Title: Secreted proteins from undifferentiated human hBMSC-TERT bone marrow stromal cells in basal medium

Telomerase-immortalized human bone marrow mesenchymal stromal cells (hBMSC-TERT) were kept in basal growth medium without osteogenic factors. The cells were washed and given serum-free medium for 24 hours, and that conditioned medium was collected, concentrated and analysed to catalogue the proteins the cells release.

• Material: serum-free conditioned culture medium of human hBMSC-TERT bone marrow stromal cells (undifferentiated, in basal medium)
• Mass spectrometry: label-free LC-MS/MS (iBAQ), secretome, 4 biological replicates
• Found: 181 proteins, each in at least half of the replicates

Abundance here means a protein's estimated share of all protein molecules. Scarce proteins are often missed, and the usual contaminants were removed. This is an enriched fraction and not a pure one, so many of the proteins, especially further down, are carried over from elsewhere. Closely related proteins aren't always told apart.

• SPARC (SPARC)	12%
• Follistatin-related protein 1 (FSTL1)	8.4%
• Insulin-like growth factor-binding protein 6 (IGFBP6)	6.5%
• 72 kDa type IV collagenase (MMP2)	5.5%
• Metalloproteinase inhibitor 1 (TIMP1)	4.3%
• Galectin-1 (LGALS1)	4.2%, detected in 3 of 4
• Collagen alpha-2(I) chain (COL1A2)	4.1%
• Insulin-like growth factor-binding protein 4 (IGFBP4)	3.8%
• Lumican (LUM)	3.5%
• Vimentin (VIM)	2.8%
• Insulin-like growth factor-binding protein 7 (IGFBP7)	2.7%
• Actin, cytoplasmic 2 (ACTG1)	2.4%
• Metalloproteinase inhibitor 2 (TIMP2)	2.2%
• Collagen alpha-1(VI) chain (COL6A1)	2.2%
• Cystatin-C (CST3)	1.7%
• Galectin-3-binding protein (LGALS3BP)	1.6%
• Decorin (DCN)	1.4%
• Tetranectin (CLEC3B)	1.4%
• Transforming growth factor-beta-induced protein ig-h3 (TGFBI)	1.3%
• Vasorin (VASN)	1.3%
• Collagen alpha-1(I) chain (COL1A1)	1.3%
• EGF-containing fibulin-like extracellular matrix protein 1 (EFEMP1)	1.2%
• Biglycan (BGN)	1.1%
• Cathepsin B (CTSB)	1.1%
• Procollagen C-endopeptidase enhancer 1 (PCOLCE)	0.93%
• Beta-2-microglobulin (B2M)	0.88%
• Alpha-enolase (ENO1)	0.86%
• L-lactate dehydrogenase A chain (LDHA)	0.82%
• Profilin-1 (PFN1)	0.82%
• Peptidyl-prolyl cis-trans isomerase A (PPIA)	0.81%, detected in 3 of 4
• Dickkopf-related protein 3 (DKK3)	0.79%
• Protein S100-A11 (S100A11)	0.76%, detected in 2 of 4
• Triosephosphate isomerase (TPI1)	0.75%, detected in 2 of 4
• Plasma protease C1 inhibitor (SERPING1)	0.73%
• Nucleobindin-1 (NUCB1)	0.66%
• Extracellular matrix protein 1 (ECM1)	0.64%
• Plasminogen activator inhibitor 1 (SERPINE1)	0.62%
• Glia-derived nexin (SERPINE2)	0.6%
• Fibronectin (FN1)	0.51%
• Superoxide dismutase [Cu-Zn] (SOD1)	0.48%, detected in 3 of 4
• Carboxypeptidase A4 (CPA4)	0.46%, detected in 3 of 4
• Fructose-bisphosphate aldolase A (ALDOA)	0.44%
• Pyruvate kinase PKM (PKM)	0.36%
• Complement C1r subcomponent (C1R)	0.35%
• Pigment epithelium-derived factor (SERPINF1)	0.3%, detected in 2 of 4
• Microfibrillar-associated protein 5 (MFAP5)	0.3%
• Complement C1s subcomponent (C1S)	0.29%
• Sulfhydryl oxidase 1 (QSOX1)	0.27%
• Collagen alpha-1(III) chain (COL3A1)	0.27%
• Macrophage colony-stimulating factor 1 (CSF1)	0.26%
• Cofilin-1 (CFL1)	0.26%
• Heat shock cognate 71 kDa protein (HSPA8)	0.24%
• Collagen alpha-3(VI) chain (COL6A3)	0.23%
• Collagen alpha-1(V) chain (COL5A1)	0.23%
• L-lactate dehydrogenase B chain (LDHB)	0.23%
• Tubulin alpha-1B chain (TUBA1B/TUBA1A/TUBA3D/…)	0.22%
• Phosphoglycerate mutase 1 (PGAM1/PGAM4)	0.21%
• Chloride intracellular channel protein 1 (CLIC1)	0.21%, detected in 3 of 4
• Heterogeneous nuclear ribonucleoproteins A2/B1 (HNRNPA2B1)	0.21%
• Parkinson disease protein 7 (PARK7)	0.19%
• Collagen alpha-2(VI) chain (COL6A2)	0.18%
• Pentraxin-related protein PTX3 (PTX3)	0.17%
• Semaphorin-7A (SEMA7A)	0.16%
• Soluble scavenger receptor cysteine-rich domain-containing protein SSC5D (SSC5D)	0.15%
• 14-3-3 protein zeta/delta (YWHAZ)	0.13%
• Periostin (POSTN)	0.13%
• Myosin light polypeptide 6 (MYL6)	0.13%
• Fibulin-1 (FBLN1)	0.13%
• Heat shock protein beta-1 (HSPB1)	0.12%, detected in 3 of 4
• Calumenin (CALU)	0.12%, detected in 3 of 4
• Elongation factor 1-alpha 1 (EEF1A1/EEF1A1P5)	0.12%, detected in 3 of 4
• Laminin subunit alpha-4 (LAMA4)	0.12%
• Eukaryotic translation initiation factor 1 (EIF1)	0.11%, detected in 2 of 4
• Cathepsin D (CTSD)	0.1%
• Ubiquitin-fold modifier 1 (UFM1)	0.093%, detected in 2 of 4
• Target of Nesh-SH3 (ABI3BP)	0.092%
• Ribonuclease inhibitor (RNH1)	0.09%
• Laminin subunit gamma-1 (LAMC1)	0.089%
• Protein CutA (CUTA)	0.089%, detected in 3 of 4
• CCN family member 2 (CCN2)	0.088%, detected in 3 of 4
• Peroxiredoxin-1 (PRDX1)	0.084%
• Transaldolase (TALDO1)	0.083%, detected in 2 of 4
• Transketolase (TKT)	0.08%, detected in 2 of 4
• Serpin H1 (SERPINH1)	0.076%, detected in 3 of 4
• Dihydropyrimidinase-related protein 2 (DPYSL2)	0.074%
• Nucleosome assembly protein 1-like 1 (NAP1L1)	0.072%, detected in 3 of 4
• Multiple epidermal growth factor-like domains protein 6 (MEGF6)	0.072%
• Collagen alpha-2(IV) chain (COL4A2)	0.071%
• Prosaposin (PSAP)	0.069%, detected in 2 of 4
• Heterogeneous nuclear ribonucleoprotein A1-like 2 (HNRNPA1L2/HNRNPA1)	0.067%, detected in 2 of 4
• Peroxiredoxin-5, mitochondrial (PRDX5)	0.064%
• Collagen alpha-1(IV) chain (COL4A1)	0.062%
• Elongation factor 2 (EEF2)	0.06%
• Collagen alpha-2(V) chain (COL5A2)	0.06%
• Tubulin beta chain (TUBB/TUBB2B/TUBB2A)	0.059%
• Prelamin-A/C (LMNA)	0.056%
• Laminin subunit beta-1 (LAMB1)	0.055%
• Dihydropyrimidinase-related protein 3 (DPYSL3)	0.052%
• Serine protease HTRA1 (HTRA1)	0.052%
• LIM and SH3 domain protein 1 (LASP1)	0.05%, detected in 3 of 4
• Transgelin-2 (TAGLN2)	0.05%
• Rab GDP dissociation inhibitor beta (GDI2)	0.05%, detected in 3 of 4
• Peroxidasin homolog (PXDN)	0.048%
• Glucose-6-phosphate isomerase (GPI)	0.045%, detected in 3 of 4
• Eukaryotic translation initiation factor 5A-1 (EIF5A/EIF5AL1)	0.043%, detected in 2 of 4
• Ubiquitin-like modifier-activating enzyme 1 (UBA1)	0.043%
• Glyceraldehyde-3-phosphate dehydrogenase (GAPDH)	0.043%
• Peroxiredoxin-6 (PRDX6)	0.043%, detected in 3 of 4
• Glutathione S-transferase P (GSTP1)	0.042%
• Phosphatidylethanolamine-binding protein 1 (PEBP1)	0.037%, detected in 3 of 4
• Alpha-actinin-1 (ACTN1)	0.036%, detected in 3 of 4
• F-actin-capping protein subunit beta (CAPZB)	0.035%, detected in 3 of 4
• Glycine--tRNA ligase (GARS1)	0.034%, detected in 3 of 4
• 14-3-3 protein beta/alpha (YWHAB)	0.033%, detected in 3 of 4
• Gelsolin (GSN)	0.032%, detected in 2 of 4
• Endosialin (CD248)	0.03%, detected in 3 of 4
• Destrin (DSTN)	0.029%, detected in 2 of 4
• Basement membrane-specific heparan sulfate proteoglycan core protein (HSPG2)	0.029%
• Phosphoserine aminotransferase (PSAT1)	0.027%, detected in 2 of 4
• Alcohol dehydrogenase class-3 (ADH5)	0.025%
• Filamin-A (FLNA)	0.025%
• Thrombospondin-1 (THBS1)	0.023%
• Chloride intracellular channel protein 4 (CLIC4)	0.023%, detected in 2 of 4
• Peptidyl-prolyl cis-trans isomerase B (PPIB)	0.023%, detected in 2 of 4
• Reticulocalbin-1 (RCN1)	0.022%, detected in 2 of 4
• Small ribosomal subunit protein uS2 (RPSA)	0.022%, detected in 2 of 4
• Aspartate aminotransferase, cytoplasmic (GOT1)	0.021%, detected in 2 of 4
• Aldo-keto reductase family 1 member C3 (AKR1C3)	0.019%, detected in 3 of 4
• Heat shock 70 kDa protein 1B (HSPA1B/HSPA1A)	0.019%, detected in 2 of 4
• Complement factor H (CFH)	0.018%, detected in 3 of 4
• Latent-transforming growth factor beta-binding protein 2 (LTBP2)	0.018%
• Plectin (PLEC)	0.017%
• Nidogen-1 (NID1)	0.017%, detected in 2 of 4
• Annexin A2 (ANXA2/ANXA2P2)	0.017%, detected in 2 of 4
• Adenylyl cyclase-associated protein 1 (CAP1)	0.017%, detected in 3 of 4
• Moesin (MSN)	0.016%, detected in 2 of 4
• Coiled-coil domain-containing protein 80 (CCDC80)	0.015%, detected in 2 of 4
• Caldesmon (CALD1)	0.015%
• WD repeat-containing protein 1 (WDR1)	0.015%, detected in 3 of 4
• Microtubule-associated protein 4 (MAP4)	0.015%, detected in 3 of 4
• Thioredoxin reductase 1, cytoplasmic (TXNRD1)	0.014%, detected in 2 of 4
• Dystroglycan 1 (DAG1)	0.013%, detected in 3 of 4
• Elongation factor 1-gamma (EEF1G)	0.012%, detected in 2 of 4
• Malate dehydrogenase, cytoplasmic (MDH1)	0.012%, detected in 2 of 4
• Collagen alpha-1(XII) chain (COL12A1)	0.012%, detected in 3 of 4
• Heterogeneous nuclear ribonucleoprotein K (HNRNPK)	0.012%, detected in 2 of 4
• Nucleoside diphosphate kinase B (NME2)	0.012%, detected in 2 of 4
• Vasodilator-stimulated phosphoprotein (VASP)	0.011%, detected in 3 of 4
• Serine/threonine-protein phosphatase 5 (PPP5C)	0.01%, detected in 3 of 4
• Fibrillin-1 (FBN1)	0.01%
• Dipeptidyl peptidase 3 (DPP3)	0.0092%, detected in 2 of 4
• Aldo-keto reductase family 1 member A1 (AKR1A1)	0.0091%, detected in 2 of 4
• Integrin beta-like protein 1 (ITGBL1)	0.0088%, detected in 3 of 4
• Talin-1 (TLN1)	0.008%
• Stanniocalcin-2 (STC2)	0.0078%, detected in 2 of 4
• DNA repair nuclease/redox regulator APEX1 (APEX1)	0.0078%, detected in 2 of 4
• Histidine--tRNA ligase, cytoplasmic (HARS1)	0.0071%, detected in 2 of 4
• 45 kDa calcium-binding protein (SDF4)	0.0071%, detected in 3 of 4
• Poly(rC)-binding protein 1 (PCBP1)	0.0069%, detected in 2 of 4
• NAD(P)H dehydrogenase [quinone] 1 (NQO1)	0.0063%, detected in 2 of 4
• Brain acid soluble protein 1 (BASP1)	0.0062%, detected in 2 of 4
• Far upstream element-binding protein 2 (KHSRP)	0.006%, detected in 3 of 4
• Fascin (FSCN1)	0.0059%, detected in 3 of 4
• Phosphoglucomutase-1 (PGM1)	0.0057%, detected in 2 of 4
• Follistatin-related protein 3 (FSTL3)	0.0057%, detected in 2 of 4
• Voltage-dependent P/Q-type calcium channel subunit alpha-1A (CACNA1A)	0.0053%, detected in 3 of 4
• Neuroblast differentiation-associated protein AHNAK (AHNAK)	0.0053%
• Beta-hexosaminidase subunit beta (HEXB)	0.005%, detected in 2 of 4
• 6-phosphogluconate dehydrogenase, decarboxylating (PGD)	0.0049%, detected in 2 of 4
• Ras GTPase-activating-like protein IQGAP1 (IQGAP1)	0.0047%, detected in 3 of 4
• Phosphoglycerate kinase 1 (PGK1)	0.0046%, detected in 2 of 4
• Vigilin (HDLBP)	0.0044%, detected in 2 of 4
• UTP--glucose-1-phosphate uridylyltransferase (UGP2)	0.0035%, detected in 2 of 4
• Four and a half LIM domains protein 2 (FHL2)	0.0032%, detected in 2 of 4
• Actin-related protein 3 (ACTR3)	0.0026%, detected in 2 of 4
• Ribosome-binding protein 1 (RRBP1)	0.0025%, detected in 3 of 4
• Latent-transforming growth factor beta-binding protein 1 (LTBP1)	0.0025%, detected in 2 of 4
• Heat shock-related 70 kDa protein 2 (HSPA2)	0.0024%, detected in 2 of 4
• S-methyl-5'-thioadenosine phosphorylase (MTAP)	0.002%, detected in 2 of 4
• Puromycin-sensitive aminopeptidase (NPEPPS)	0.00099%, detected in 2 of 4
• Ezrin (EZR)	0.00086%, detected in 2 of 4

The most abundant proteins are typical of a stromal or fibroblast-like secretome: SPARC, follistatin-related protein 1, several IGF-binding proteins, MMP2 with its inhibitors TIMP1 and TIMP2, and collagens and small proteoglycans such as lumican, decorin and biglycan. Complement C1r, C1s and C1 inhibitor are also made by stromal cells. Cytoplasmic proteins such as vimentin, actin and glycolytic enzymes probably come partly from cell leakage or turnover rather than classical secretion.